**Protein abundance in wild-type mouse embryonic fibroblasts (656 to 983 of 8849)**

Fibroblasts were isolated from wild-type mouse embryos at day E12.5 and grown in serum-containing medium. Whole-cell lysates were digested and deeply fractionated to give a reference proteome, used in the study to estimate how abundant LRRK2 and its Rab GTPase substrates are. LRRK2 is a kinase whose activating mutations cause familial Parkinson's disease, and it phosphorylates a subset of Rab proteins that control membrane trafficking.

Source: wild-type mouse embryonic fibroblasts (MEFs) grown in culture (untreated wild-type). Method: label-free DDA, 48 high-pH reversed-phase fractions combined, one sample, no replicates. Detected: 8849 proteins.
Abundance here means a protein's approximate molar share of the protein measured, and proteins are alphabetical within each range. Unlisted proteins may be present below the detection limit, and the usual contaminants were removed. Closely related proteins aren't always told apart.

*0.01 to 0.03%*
gene	protein
Aars1	Alanine--tRNA ligase, cytoplasmic
Abce1	ATP-binding cassette sub-family E member 1
Abracl	Costars family protein ABRACL
Acaa1a	3-ketoacyl-CoA thiolase A, peroxisomal
Acaa2	3-ketoacyl-CoA thiolase, mitochondrial
Acadm	Medium-chain specific acyl-CoA dehydrogenase, mitochondrial
Acads	Short-chain specific acyl-CoA dehydrogenase, mitochondrial
Acadvl	Very long-chain specific acyl-CoA dehydrogenase, mitochondrial
Acly	ATP-citrate synthase
Acot7	Cytosolic acyl coenzyme A thioester hydrolase
Acp1	Low molecular weight phosphotyrosine protein phosphatase
Adk	Adenosine kinase
Adpgk	ADP-dependent glucokinase
Adss2	Adenylosuccinate synthetase isozyme 2
Ahcyl1	S-adenosylhomocysteine hydrolase-like protein 1
Aimp1	Aminoacyl tRNA synthase complex-interacting multifunctional protein 1
Aldh7a1	Alpha-aminoadipic semialdehyde dehydrogenase
Anxa11	Annexin A11
Ap2a1	AP-2 complex subunit alpha-1
Ap2m1	AP-2 complex subunit mu
Ap2s1	AP-2 complex subunit sigma
Apex1	DNA repair nuclease/redox regulator APEX1
Aprt	Adenine phosphoribosyltransferase
Aqp1	Aquaporin-1
Arhgap1	Rho GTPase-activating protein 1
Asns	Asparagine synthetase [glutamine-hydrolyzing]
Asph	Aspartyl/asparaginyl beta-hydroxylase
Atp1b1	Sodium/potassium-transporting ATPase subunit beta-1
Atp1b3	Sodium/potassium-transporting ATPase subunit beta-3
Atp6v0d1	V-type proton ATPase subunit d 1
Atp6v1a	V-type proton ATPase catalytic subunit A
Atp6v1e1	V-type proton ATPase subunit E 1
Atp6v1g1	V-type proton ATPase subunit G 1
Blvrb	Flavin reductase (NADPH)
Bub3	Mitotic checkpoint protein BUB3
C1qbp	Complement component 1 Q subcomponent-binding protein, mitochondrial
Cacybp	Calcyclin-binding protein
Camk2d	Calcium/calmodulin-dependent protein kinase type II subunit delta
Cand1	Cullin-associated NEDD8-dissociated protein 1
Caprin1	Caprin-1
Carhsp1	Calcium-regulated heat stable protein 1
Cat	Catalase
Cav2	Caveolin-2
Cavin3	Caveolae-associated protein 3
Cbr1	Carbonyl reductase [NADPH] 1
Cbx5	Chromobox protein homolog 5
Ccdc47	PAT complex subunit CCDC47
Ccn2	CCN family member 2
Cdk1	Cyclin-dependent kinase 1
Chchd3	MICOS complex subunit Mic19
Chmp4b	Charged multivesicular body protein 4b
Cisd1	CDGSH iron-sulfur domain-containing protein 1
Cnbp	CCHC-type zinc finger nucleic acid binding protein
Cnpy4	Protein canopy homolog 4
Col5a1	Collagen alpha-1(V) chain
Col6a1	Collagen alpha-1(VI) chain
Colgalt1	Procollagen galactosyltransferase 1
Comt	Catechol O-methyltransferase
Copb2	Coatomer subunit beta'
Cope	Coatomer subunit epsilon
Copg1	Coatomer subunit gamma-1
Cops4	COP9 signalosome complex subunit 4
Cops6	COP9 signalosome complex subunit 6
Coro1b	Coronin-1B
Coro1c	Coronin-1C
Cotl1	Coactosin-like protein
Cox5b	Cytochrome c oxidase subunit 5B, mitochondrial
Cpne1	Copine-1
Cpne3	Copine-3
Crip2	Cysteine-rich protein 2
Crlf1	Cytokine receptor-like factor 1
Cse1l	Exportin-2
Csnk2a1	Casein kinase II subunit alpha
Csnk2b	Casein kinase II subunit beta
Cst3	Cystatin-C
Ctnnd1	Catenin delta-1
Cttn	Src substrate cortactin
Cyb5r1	NADH-cytochrome b5 reductase 1
Dazap1	DAZ-associated protein 1
Dctn2	Dynactin subunit 2
Ddah1	N(G),N(G)-dimethylarginine dimethylaminohydrolase 1
Ddb1	DNA damage-binding protein 1
Ddx1	ATP-dependent RNA helicase DDX1
Ddx17	Probable ATP-dependent RNA helicase DDX17
Ddx21	Nucleolar RNA helicase 2
Ddx39b	Spliceosome RNA helicase Ddx39b
Decr1	2,4-dienoyl-CoA reductase [(3E)-enoyl-CoA-producing], mitochondrial
Dhx15	ATP-dependent RNA helicase DHX15
Dlat	Dihydrolipoyllysine-residue acetyltransferase component of pyruvate dehydrogenase complex, mitochondrial
Dnajb4	DnaJ homolog subfamily B member 4
Dnajc3	DnaJ homolog subfamily C member 3
Dnpep	Aspartyl aminopeptidase
Dync1h1	Cytoplasmic dynein 1 heavy chain 1
Dync1i2	Cytoplasmic dynein 1 intermediate chain 2
Ebp	3-beta-hydroxysteroid-Delta(8),Delta(7)-isomerase
Echs1	Enoyl-CoA hydratase, mitochondrial
Eef1d	Elongation factor 1-delta
Efemp2	EGF-containing fibulin-like extracellular matrix protein 2
Efhd2	EF-hand domain-containing protein D2
Eftud2	116 kDa U5 small nuclear ribonucleoprotein component
Eif2s1	Eukaryotic translation initiation factor 2 subunit 1
Eif3c	Eukaryotic translation initiation factor 3 subunit C
Eif3d	Eukaryotic translation initiation factor 3 subunit D
Eif3e	Eukaryotic translation initiation factor 3 subunit E
Eif3g	Eukaryotic translation initiation factor 3 subunit G
Eif3k	Eukaryotic translation initiation factor 3 subunit K
Eif4a3	Eukaryotic initiation factor 4A-III
Eif4g1	Eukaryotic translation initiation factor 4 gamma 1
Eif4h	Eukaryotic translation initiation factor 4H
Eif6	Eukaryotic translation initiation factor 6
Emd	Emerin
Epdr1	Mammalian ependymin-related protein 1
Eprs1	Bifunctional glutamate/proline--tRNA ligase
Erlin2	Erlin-2
Ero1a	ERO1-like protein alpha
Esyt1	Extended synaptotagmin-1
Etf1	Eukaryotic peptide chain release factor subunit 1
F3	Tissue factor
Faf2	FAS-associated factor 2
Fbn1	Fibrillin-1
Fh	Fumarate hydratase, mitochondrial
Fkbp4	Peptidyl-prolyl cis-trans isomerase FKBP4
Fkbp7	Peptidyl-prolyl cis-trans isomerase FKBP7
G6pdx	Glucose-6-phosphate 1-dehydrogenase X
Gaa	Lysosomal alpha-glucosidase
Galk1	Galactokinase
Gars1	Glycine--tRNA ligase
Gatd3	Glutamine amidotransferase-like class 1 domain-containing protein 3, mitochondrial
Gba1	Lysosomal acid glucosylceramidase
Gclm	Glutamate--cysteine ligase regulatory subunit
Gdi1	Rab GDP dissociation inhibitor alpha
Glg1	Golgi apparatus protein 1
Gna11	Guanine nucleotide-binding protein subunit alpha-11
Golt1b	Vesicle transport protein GOT1B
Gspt1	Eukaryotic peptide chain release factor GTP-binding subunit ERF3A
Gstm2	Glutathione S-transferase Mu 2
Gsto1	Glutathione S-transferase omega-1
Gusb	Beta-glucuronidase
H6pd	GDH/6PGL endoplasmic bifunctional protein
Hadh	Hydroxyacyl-coenzyme A dehydrogenase, mitochondrial
Hdac1	Histone deacetylase 1
Hdlbp	Vigilin
Hist2h2aa1/H2ac20	Histone H2A type 2-A
Hmga2	High mobility group protein HMGI-C
Hmgb3	High mobility group protein B3
Hsd17b10	3-hydroxyacyl-CoA dehydrogenase type-2
Hsd17b4	Peroxisomal multifunctional enzyme type 2
Hspb1	Heat shock protein beta-1
Hspg2	Basement membrane-specific heparan sulfate proteoglycan core protein
Iars1	Isoleucine--tRNA ligase, cytoplasmic
Idh1	Isocitrate dehydrogenase [NADP] cytoplasmic
Ier3ip1	Immediate early response 3-interacting protein 1
Igf2bp1	Insulin-like growth factor 2 mRNA-binding protein 1
Igf2bp2	Insulin-like growth factor 2 mRNA-binding protein 2
Ikbip	Inhibitor of nuclear factor kappa-B kinase-interacting protein
Ilk	Scaffold protein ILK
Ipo5	Importin-5
Isg15	Ubiquitin-like protein ISG15
Itgav	Integrin alpha-V
Khdrbs1	KH domain-containing, RNA-binding, signal transduction-associated protein 1
Khsrp	Far upstream element-binding protein 2
Kif5b	Kinesin-1 heavy chain
Lamtor2	Ragulator complex protein LAMTOR2
Lap3	Cytosol aminopeptidase
Lasp1	LIM and SH3 domain protein 1
Lcp1	Plastin-2
Lims1	LIM and senescent cell antigen-like-containing domain protein 1
Ltbp2	Latent-transforming growth factor beta-binding protein 2
Man2b2	Epididymis-specific alpha-mannosidase
Maoa	Amine oxidase [flavin-containing] A
Map1lc3b	Microtubule-associated protein 1 light chain 3 beta
Mapre1	Microtubule-associated protein RP/EB family member 1
Marcks	Myristoylated alanine-rich C-kinase substrate
Mat2a	S-adenosylmethionine synthase isoform type-2
Mcts1	Malignant T-cell-amplified sequence 1
Mfge8	Lactadherin
Mrpl12	Large ribosomal subunit protein bL12m
Mt2	Metallothionein-2
Mtap	S-methyl-5'-thioadenosine phosphorylase
Mtatp6	ATP synthase F(0) complex subunit a
Mthfd1	C-1-tetrahydrofolate synthase, cytoplasmic
Mtpn	Myotrophin
Naa10	N-alpha-acetyltransferase 10
Naa50	N-alpha-acetyltransferase 50
Nap1l1	Nucleosome assembly protein 1-like 1
Napa	Alpha-soluble NSF attachment protein
Nceh1	Neutral cholesterol ester hydrolase 1
Ndufa12	NADH dehydrogenase [ubiquinone] 1 alpha subcomplex subunit 12
Ndufa2	NADH dehydrogenase [ubiquinone] 1 alpha subcomplex subunit 2
Ndufa5	NADH dehydrogenase [ubiquinone] 1 alpha subcomplex subunit 5
Ndufa6	NADH dehydrogenase [ubiquinone] 1 alpha subcomplex subunit 6
Ndufb10	NADH dehydrogenase [ubiquinone] 1 beta subcomplex subunit 10
Ndufb7	NADH dehydrogenase [ubiquinone] 1 beta subcomplex subunit 7
Ndufb9	NADH dehydrogenase [ubiquinone] 1 beta subcomplex subunit 9
Ndufc2	NADH dehydrogenase [ubiquinone] 1 subunit C2
Ndufs1	NADH-ubiquinone oxidoreductase 75 kDa subunit, mitochondrial
Ndufs2	NADH dehydrogenase [ubiquinone] iron-sulfur protein 2, mitochondrial
Ndufs4	NADH dehydrogenase [ubiquinone] iron-sulfur protein 4, mitochondrial
Ndufs5	NADH dehydrogenase [ubiquinone] iron-sulfur protein 5
Nefl	Neurofilament light polypeptide
Nop56	Nucleolar protein 56
Nop58	Nucleolar protein 58
Nqo1	NAD(P)H dehydrogenase [quinone] 1
Nras	GTPase NRas
Nucb2	Nucleobindin-2
Nudc	Nuclear migration protein nudC
Ogdh	2-oxoglutarate dehydrogenase complex component E1
Ola1	Obg-like ATPase 1
P10404	MLV-related proviral Env polyprotein
P3h1	Prolyl 3-hydroxylase 1
P3h3	Prolyl 3-hydroxylase 3
Pafah1b1	Platelet-activating factor acetylhydrolase IB subunit beta
Palld	Palladin
Pck2	Phosphoenolpyruvate carboxykinase [GTP], mitochondrial
Pcolce	Procollagen C-endopeptidase enhancer 1
Pcyox1	Prenylcysteine oxidase 1
Pdha1	Pyruvate dehydrogenase E1 component subunit alpha, somatic form, mitochondrial
Pea15	Astrocytic phosphoprotein PEA-15
Pgrmc2	Membrane-associated progesterone receptor component 2
Picalm	Phosphatidylinositol-binding clathrin assembly protein
Pin1	Peptidyl-prolyl cis-trans isomerase NIMA-interacting 1
Pitpnb	Phosphatidylinositol transfer protein beta isoform
Plaur	Urokinase plasminogen activator surface receptor
Plbd2	Putative phospholipase B-like 2
Pld3	5'-3' exonuclease PLD3
Plod1	Procollagen-lysine,2-oxoglutarate 5-dioxygenase 1
Polr2l	DNA-directed RNA polymerases I, II, and III subunit RPABC5
Por	NADPH--cytochrome P450 reductase
Ppil1	Peptidyl-prolyl cis-trans isomerase-like 1
Ppp2ca	Serine/threonine-protein phosphatase 2A catalytic subunit alpha isoform
Ppt1	Palmitoyl-protein thioesterase 1
Praf2	PRA1 family protein 2
Psap	Prosaposin
Psmb4	Proteasome subunit beta type-4
Psmb6	Proteasome subunit beta type-6
Psmc3	26S proteasome regulatory subunit 6A
Psmd1	26S proteasome non-ATPase regulatory subunit 1
Psmd12	26S proteasome non-ATPase regulatory subunit 12
Psmd3	26S proteasome non-ATPase regulatory subunit 3
Psmd4	26S proteasome non-ATPase regulatory subunit 4
Psmd8	26S proteasome non-ATPase regulatory subunit 8
Psme3	Proteasome activator complex subunit 3
Ptma	Prothymosin alpha
Ptms	Parathymosin
Pycr1	Pyrroline-5-carboxylate reductase 1, mitochondrial
Pygb	Glycogen phosphorylase, brain form
Rab10	Ras-related protein Rab-10
Rab1a	Ras-related protein Rab-1A
Rab21	Ras-related protein Rab-21
Rab8a	Ras-related protein Rab-8A
Rad23b	UV excision repair protein RAD23 homolog B
Rbbp4	Histone-binding protein RBBP4
Rbm14	RNA-binding protein 14
Rbm8a	RNA-binding protein 8A
Rbmx	RNA-binding motif protein, X chromosome
Rbx1	E3 ubiquitin-protein ligase RBX1
Rcc2	Protein RCC2
Rheb	GTP-binding protein Rheb
Rpl34	Large ribosomal subunit protein eL34
Rpl36a	Large ribosomal subunit protein eL42
Rplp1	Large ribosomal subunit protein P1
Rras	Ras-related protein R-Ras
RTRAF	RNA transcription, translation and transport factor protein
Sacm1l	Phosphatidylinositol-3-phosphatase SAC1
Sarnp	SAP domain-containing ribonucleoprotein
Sars1	Serine--tRNA ligase, cytoplasmic
Scp2	Sterol carrier protein 2
Sdf2	Stromal cell-derived factor 2
Sdhc	Succinate dehydrogenase cytochrome b560 subunit, mitochondrial
Sec11a	Signal peptidase complex catalytic subunit SEC11A
Sec13	Protein SEC13 homolog
Sec31a	Protein transport protein Sec31A
Sec61b	Protein transport protein Sec61 subunit beta
Sec63	Translocation protein SEC63 homolog
Sgpl1	Sphingosine-1-phosphate lyase 1
Sh3bgrl	Adapter Sh3bgrl
Skp1	S-phase kinase-associated protein 1
Slc25a1	Tricarboxylate transport protein, mitochondrial
Slc25a12	Electrogenic aspartate/glutamate antiporter SLC25A12, mitochondrial
Slc3a2	Amino acid transporter heavy chain SLC3A2
Snd1	Staphylococcal nuclease domain-containing protein 1
Snrpa1	U2 small nuclear ribonucleoprotein A'
Snx2	Sorting nexin-2
Snx3	Sorting nexin-3
Snx9	Sorting nexin-9
Spcs2	Signal peptidase complex subunit 2
Spr	Sepiapterin reductase
Sptan1	Spectrin alpha chain, non-erythrocytic 1
Sptbn1	Spectrin beta chain, non-erythrocytic 1
Sqstm1	Sequestosome-1
Sri	Sorcin
Srm	Spermidine synthase
Stmn1	Stathmin
Stom	Stomatin
Stt3a	Dolichyl-diphosphooligosaccharide--protein glycosyltransferase subunit STT3A
Stx12	Syntaxin-12
Sucla2	Succinate--CoA ligase [ADP-forming] subunit beta, mitochondrial
Sumo2	Small ubiquitin-related modifier 2
Sumo3	Small ubiquitin-related modifier 3
Tars1	Threonine--tRNA ligase 1, cytoplasmic
Tecr	Very-long-chain enoyl-CoA reductase
Tfrc	Transferrin receptor protein 1
Timp3	Metalloproteinase inhibitor 3
Tm9sf3	Transmembrane 9 superfamily member 3
Tmx3	Protein disulfide-isomerase TMX3
Tomm40	Mitochondrial import receptor subunit TOM40 homolog
Tpp1	Tripeptidyl-peptidase 1
Tra2b	Transformer-2 protein homolog beta
Trap1	Heat shock protein 75 kDa, mitochondrial
Trim28	Transcription intermediary factor 1-beta
Tuba1c	Tubulin alpha-1C chain
Txndc12	Thioredoxin domain-containing protein 12
Txnl1	Thioredoxin-like protein 1
U2af1	Splicing factor U2AF 35 kDa subunit
Uap1l1	UDP-N-acetylhexosamine pyrophosphorylase-like protein 1
Ube2m	NEDD8-conjugating enzyme Ubc12
Ubqln1	Ubiquilin-1
Uggt1	UDP-glucose:glycoprotein glucosyltransferase 1
Upf1	Regulator of nonsense transcripts 1
Uqcr10	Cytochrome b-c1 complex subunit 9
Uqcrb	Cytochrome b-c1 complex subunit 7
Uqcrq	Cytochrome b-c1 complex subunit 8
Vamp3	Vesicle-associated membrane protein 3
Vps26a	Vacuolar protein sorting-associated protein 26A
Vps29	Vacuolar protein sorting-associated protein 29
Vps35	Vacuolar protein sorting-associated protein 35
Yars1	Tyrosine--tRNA ligase, cytoplasmic
Ywhab	14-3-3 protein beta/alpha